## Oryza sativa Os01g0516600 protein (Os01g0516600) [A0A0P0V3N9]

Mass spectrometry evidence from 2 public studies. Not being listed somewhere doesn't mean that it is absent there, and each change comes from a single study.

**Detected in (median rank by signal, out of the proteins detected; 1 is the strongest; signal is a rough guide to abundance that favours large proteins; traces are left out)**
- leaf: #1900 of 7700 (2 studies, 1600 to 2300)
- seed: #4200 of 6000 (1 study)

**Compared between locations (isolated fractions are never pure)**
- Oryza sativa; seed vs leaf: 3x lower (n=3)